== Rdh16 (Retinol dehydrogenase 16) in Rattus norvegicus [P50170] ==

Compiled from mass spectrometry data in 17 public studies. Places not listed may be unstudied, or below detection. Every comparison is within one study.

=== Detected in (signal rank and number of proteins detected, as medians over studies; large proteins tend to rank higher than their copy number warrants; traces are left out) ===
• liver — no. 290 of 2800 (11 studies, middle half 200 to 750)
• prostate — no. 350 of 3900 (1 study)
• kidney — no. 760 of 5100 (5 studies, 470 to 2400)
• primary hepatocytes — no. 660 of 2200 (1 study)
• kidney tubules — no. 2300 of 5900 (1 study)
• glomerulus — no. 2400 of 6200 (1 study)
• spleen — no. 1700 of 2600 (1 study)
• testis — no. 3500 of 5600 (1 study)

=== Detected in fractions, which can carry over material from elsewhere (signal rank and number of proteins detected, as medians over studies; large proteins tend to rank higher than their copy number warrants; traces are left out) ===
• liver, microsomes — no. 89 of 5400 (1 study)

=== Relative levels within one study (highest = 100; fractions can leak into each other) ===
• liver 100, kidney 14, skeletal muscle 4, spleen 1, down to brain 1
• kidney 100, testis 18

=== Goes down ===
• liver microsomal fraction of adult male Wistar rats | morphine (10 mg/kg daily, 10 days) vs saline control | 1.8× (n=3)

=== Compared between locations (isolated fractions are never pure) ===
• Rattus norvegicus | brain vs liver | quantified only in liver (n=3)
• Rattus norvegicus | kidney vs lung | 41× higher (n=8, technical repeats)
• Rattus norvegicus | kidney vs liver | 5.4× lower (n=3)
• Rattus norvegicus | liver vs brain | 92× higher (n=8, technical repeats)
• Rattus norvegicus | lung vs kidney | quantified only in kidney (n=4)
• Rattus norvegicus | testis vs kidney | 5.5× lower (n=4)